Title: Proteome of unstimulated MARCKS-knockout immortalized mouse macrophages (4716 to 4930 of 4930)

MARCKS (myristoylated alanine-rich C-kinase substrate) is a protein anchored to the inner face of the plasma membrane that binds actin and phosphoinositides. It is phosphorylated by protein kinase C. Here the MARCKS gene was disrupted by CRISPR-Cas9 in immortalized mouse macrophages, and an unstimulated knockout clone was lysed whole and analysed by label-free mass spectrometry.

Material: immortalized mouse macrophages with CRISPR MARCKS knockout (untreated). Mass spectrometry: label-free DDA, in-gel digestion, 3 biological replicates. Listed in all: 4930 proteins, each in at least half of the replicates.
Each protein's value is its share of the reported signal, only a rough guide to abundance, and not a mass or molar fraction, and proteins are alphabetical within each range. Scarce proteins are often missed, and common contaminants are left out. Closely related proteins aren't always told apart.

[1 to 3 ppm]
* Ap4e1, AP-4 complex subunit epsilon-1
* Bloc1s6, Biogenesis of lysosome-related organelles complex 1 subunit 6
* Cdca7, Cell division cycle-associated protein 7
* Fanci, Fanconi anemia group I protein homolog
* Flnc, Filamin-C
* Gpsm3, G-protein-signaling modulator 3
* Gtpbp3, 5-taurinomethyluridine-[tRNA] synthase subunit GTPB3, mitochondrial
* Kctd5, BTB/POZ domain-containing protein KCTD5
* Mfge8, Lactadherin
* Scrn3, Secernin-3
* Sec14l1, SEC14-like protein 1
* Sik3, Serine/threonine-protein kinase SIK3
* Tacc2, Transforming acidic coiled-coil-containing protein 2
* Tent4b, Terminal nucleotidyltransferase 4B
* Trappc6a, Trafficking protein particle complex subunit 6A
* Triobp, TRIO and F-actin-binding protein
* Twnk, Twinkle mtDNA helicase
* Usp34, Ubiquitin carboxyl-terminal hydrolase 34
* Wac, WW domain-containing adapter protein with coiled-coil

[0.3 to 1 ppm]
* Abcd4, Lysosomal cobalamin transporter ABCD4
* Aebp2, Zinc finger protein AEBP2
* Aftph, Aftiphilin
* Akap8l, A-kinase anchor protein 8-like
* Akr1c13, Aldo-keto reductase family 1 member C13
* Ammecr1l, AMMECR1-like protein
* Arhgap19, Rho GTPase-activating protein 19
* Arhgef39, Rho guanine nucleotide exchange factor 39
* Arid2, AT-rich interactive domain-containing protein 2
* Armc5, Armadillo repeat-containing protein 5
* B3gat3, Galactosylgalactosylxylosylprotein 3-beta-glucuronosyltransferase 3
* Bap1, Ubiquitin carboxyl-terminal hydrolase BAP1
* Bend3, BEN domain-containing protein 3
* Bod1l, Biorientation of chromosomes in cell division protein 1-like 1
* Brd7, Bromodomain-containing protein 7
* Camlg, Guided entry of tail-anchored proteins factor CAMLG
* Capn7, Calpain-7
* Casp9, Caspase-9
* Ccm2, Cerebral cavernous malformations protein 2 homolog
* Cdca2, Cell division cycle-associated protein 2
* Cdca3, Cell division cycle-associated protein 3
* Cdk12, Cyclin-dependent kinase 12
* Cep63, Centrosomal protein of 63 kDa
* Chuk, Inhibitor of nuclear factor kappa-B kinase subunit alpha
* Cks2, Cyclin-dependent kinases regulatory subunit 2
* Clec12a, C-type lectin domain family 12 member A
* Cnbp, CCHC-type zinc finger nucleic acid binding protein
* Crcp, DNA-directed RNA polymerase III subunit RPC9
* Csnk1e, Casein kinase I isoform epsilon
* Ctcf, Transcriptional repressor CTCF
* Cxcr4, C-X-C chemokine receptor type 4
* Ddx28, Probable ATP-dependent RNA helicase DDX28
* Decr2, Peroxisomal 2,4-dienoyl-CoA reductase [(3E)-enoyl-CoA-producing]
* Dnajb14, DnaJ homolog subfamily B member 14
* Dock1, Dedicator of cytokinesis protein 1
* Dock5, Dedicator of cytokinesis protein 5
* Dus1l, tRNA-dihydrouridine(16/17) synthase [NAD(P)(+)]-like
* Dvl2, Segment polarity protein dishevelled homolog DVL-2
* E2f4, Transcription factor E2F4
* Ece1, Endothelin-converting enzyme 1
* Eif1b, Eukaryotic translation initiation factor 1b
* Eif4enif1, Eukaryotic translation initiation factor 4E transporter
* Elf1, ETS-related transcription factor Elf-1
* Ep400, E1A-binding protein p400
* Eps8, Epidermal growth factor receptor kinase substrate 8
* Esrra, Steroid hormone receptor ERR1
* Ess2, Splicing factor ESS-2 homolog
* F8a1, 40-kDa huntingtin-associated protein
* Fars2, Phenylalanine--tRNA ligase, mitochondrial
* Fbxw8, F-box/WD repeat-containing protein 8
* Ferry3, FERRY endosomal RAB5 effector complex subunit 3
* Fra10ac1, Protein FRA10AC1 homolog
* G6pc3, Glucose-6-phosphatase 3
* Gabpb2, GA-binding protein subunit beta-2
* Gcfc2, Intron Large complex component GCFC2
* Gigyf1, GRB10-interacting GYF protein 1
* Glt8d1, Glycosyltransferase 8 domain-containing protein 1
* Gpatch8, G patch domain-containing protein 8
* Gramd4, GRAM domain-containing protein 4
* Haus1, HAUS augmin-like complex subunit 1
* Helz, Probable helicase with zinc finger domain
* Itpr2, Inositol 1,4,5-trisphosphate-gated calcium channel ITPR2
* Kcmf1, E3 ubiquitin-protein ligase KCMF1
* Kctd10, BTB/POZ domain-containing adapter for CUL3-mediated RhoA degradation protein 3
* Klc4, Kinesin light chain 4
* Klf16, Krueppel-like factor 16
* Kmt2d, Histone-lysine N-methyltransferase 2D
* Lsm11, U7 snRNA-associated Sm-like protein LSm11
* Manbal, Protein MANBAL
* Map3k7, Mitogen-activated protein kinase kinase kinase 7
* Mapk7, Mitogen-activated protein kinase 7
* Mbnl2, Muscleblind-like protein 2
* Mcur1, Mitochondrial calcium uniporter regulator 1
* Mecp2, Methyl-CpG-binding protein 2
* Med14, Mediator of RNA polymerase II transcription subunit 14
* Med4, Mediator of RNA polymerase II transcription subunit 4
* Mettl14, N(6)-adenosine-methyltransferase non-catalytic subunit METTL14
* Mgat4b, Alpha-1,3-mannosyl-glycoprotein 4-beta-N-acetylglucosaminyltransferase B
* Mlf2, Myeloid leukemia factor 2
* Mlycd, Malonyl-CoA decarboxylase, mitochondrial
* Mphosph8, M-phase phosphoprotein 8
* Mrpl30, Large ribosomal subunit protein uL30m
* Mrpl52, Large ribosomal subunit protein mL52
* Mtmr1, Phosphatidylinositol-3-phosphate phosphatase MTMR1
* Mvk, Mevalonate kinase
* Myo10, Unconventional myosin-X
* Mzt2, Mitotic-spindle organizing protein 2
* N4bp1, NEDD4-binding protein 1
* Ndufa3, NADH dehydrogenase [ubiquinone] 1 alpha subcomplex subunit 3
* Neurl2, Neuralized-like protein 2
* Nfrkb, Nuclear factor related to kappa-B-binding protein
* Nme3, Nucleoside diphosphate kinase 3
* Nopchap1, NOP protein chaperone 1
* P3h1, Prolyl 3-hydroxylase 1
* Parp10, Protein mono-ADP-ribosyltransferase PARP10
* Pars2, Probable proline--tRNA ligase, mitochondrial
* Pdss1, All trans-polyprenyl-diphosphate synthase PDSS1
* Pgap1, GPI inositol-deacylase
* Phf11, PHD finger protein 11
* Phip, PH-interacting protein
* Polb, DNA polymerase beta
* Ppp2cb, Serine/threonine-protein phosphatase 2A catalytic subunit beta isoform
* Ppp3r1, Calcineurin subunit B type 1
* Prag1, Inactive tyrosine-protein kinase PRAG1
* Prelid3b, PRELI domain containing protein 3B
* Prrc2b, Protein PRRC2B
* Psd4, PH and SEC7 domain-containing protein 4
* Q8C708, Transmembrane protein C16orf54 homolog
* Q91WD4, UPF0415 protein C7orf25 homolog
* R3hcc1, R3H and coiled-coil domain-containing protein 1
* Rab4a, Ras-related protein Rab-4A
* Rabac1, Prenylated Rab acceptor protein 1
* Rad17, Cell cycle checkpoint protein RAD17
* Rassf5, Ras association domain-containing protein 5
* Rmc1, Regulator of MON1-CCZ1 complex
* Rrp36, Ribosomal RNA processing protein 36 homolog
* Scoc, Short coiled-coil protein
* Sdhaf2, Succinate dehydrogenase assembly factor 2, mitochondrial
* Sirt7, NAD-dependent protein deacetylase sirtuin-7
* Slc25a51, Mitochondrial nicotinamide adenine dinucleotide transporter SLC25A51
* Slc38a10, Solute carrier family 38 member 10
* Slc50a1, Sugar transporter SWEET1
* Slc7a6, Y+L amino acid transporter 2
* Slc7a8, Large neutral amino acids transporter small subunit 2
* Smap, Small acidic protein
* Sp3, Transcription factor Sp3
* Spin1, Spindlin-1
* Stard3, StAR-related lipid transfer protein 3
* Stk11ip, Serine/threonine-protein kinase 11-interacting protein
* Tbc1d1, TBC1 domain family member 1
* Tlk1, Serine/threonine-protein kinase tousled-like 1
* Tlr9, Toll-like receptor 9
* Tmem260, Protein O-mannosyl-transferase TMEM260
* Tmem38b, Trimeric intracellular cation channel type B
* Trmt10a, tRNA methyltransferase 10 homolog A
* Trub2, Pseudouridylate synthase TRUB2, mitochondrial
* Tsr2, Pre-rRNA-processing protein TSR2 homolog
* Tyw5, tRNA wybutosine-synthesizing protein 5
* Usp16, Ubiquitin carboxyl-terminal hydrolase 16
* Usp28, Ubiquitin carboxyl-terminal hydrolase 28
* Usp3, Ubiquitin carboxyl-terminal hydrolase 3
* Usp45, Ubiquitin carboxyl-terminal hydrolase 45
* Vps37a, Vacuolar protein sorting-associated protein 37A
* Wdr13, WD repeat-containing protein 13
* Wipi2, WD repeat domain phosphoinositide-interacting protein 2
* Yju2, Splicing factor YJU2
* Zc3h13, Zinc finger CCCH domain-containing protein 13
* Zfp91, E3 ubiquitin-protein ligase ZFP91
* Zfyve16, Zinc finger FYVE domain-containing protein 16
* Znf24, Zinc finger protein 24
* Znf385a, Zinc finger protein 385A
* Zswim8, Zinc finger SWIM domain-containing protein 8

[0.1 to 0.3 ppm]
* Ankh, Mineralization regulator ANKH
* Chd2, Chromodomain-helicase-DNA-binding protein 2
* Cradd, Death domain-containing protein CRADD
* Custos, Protein CUSTOS
* Dcp1b, mRNA-decapping enzyme 1B
* Edrf1, Erythroid differentiation-related factor 1
* Fam241a, Uncharacterized protein FAM241A
* Fndc3b, Fibronectin type III domain-containing protein 3B
* Grk6, G protein-coupled receptor kinase 6
* Ibtk, Inhibitor of Bruton tyrosine kinase
* Idnk, Probable gluconokinase
* Kansl3, KAT8 regulatory NSL complex subunit 3
* Kdm6a, Lysine-specific demethylase 6A
* Mad2l1bp, MAD2L1-binding protein
* Meak7, MTOR-associated protein MEAK7
* Mycbp, c-Myc-binding protein
* Ncaph2, Condensin-2 complex subunit H2
* Ntan1, Protein N-terminal asparagine amidohydrolase
* Oasl2, 2'-5'-oligoadenylate synthase-like protein 2
* Otud5, OTU domain-containing protein 5
* Paxip1, PAX-interacting protein 1
* Pias4, E3 SUMO-protein ligase PIAS4
* Plaur, Urokinase plasminogen activator surface receptor
* Radx, RPA-related protein RADX
* Rbfox2, RNA binding protein fox-1 homolog 2
* Rc3h1, Roquin-1
* Repin1, DNA-binding protein REPIN1
* Rfx1, MHC class II regulatory factor RFX1
* Rock1, Rho-associated protein kinase 1
* Rpap2, Putative RNA polymerase II subunit B1 CTD phosphatase Rpap2
* Selenoi, Ethanolaminephosphotransferase 1
* Serf2, Small EDRK-rich factor 2
* Spg7, Mitochondrial inner membrane m-AAA protease component paraplegin
* Stard4, StAR-related lipid transfer protein 4
* Taf1, Transcription initiation factor TFIID subunit 1
* Tbc1d2b, TBC1 domain family member 2B
* Tmem9, Proton-transporting V-type ATPase complex assembly regulator TMEM9
* Trio, Triple functional domain protein
* Znf281, Zinc finger protein 281

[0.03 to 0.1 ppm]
* Llgl1, Lethal(2) giant larvae protein homolog 1
* Mgme1, Mitochondrial genome maintenance exonuclease 1
* Ptgs2, Prostaglandin G/H synthase 2
* Syf2, Pre-mRNA-splicing factor SYF2
* Tasor2, Protein TASOR 2